Cell shape-determining protein MreC (BT_3814) in Bacteroides thetaiotaomicron

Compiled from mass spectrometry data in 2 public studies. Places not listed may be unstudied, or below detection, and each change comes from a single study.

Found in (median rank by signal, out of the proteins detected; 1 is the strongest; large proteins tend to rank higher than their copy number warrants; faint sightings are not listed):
cultured cells; #1200 of 2000 (1 study)

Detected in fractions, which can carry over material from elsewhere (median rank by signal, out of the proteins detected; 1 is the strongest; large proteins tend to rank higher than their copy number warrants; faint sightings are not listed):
cultured cells, membranes; #900 of 3200 (1 study)

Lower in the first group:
Bacteroides thetaiotaomicron grown anaerobically in mGAM medium | co-culture with Agathobacter rectalis vs mono-culture | 1.6× (n=4)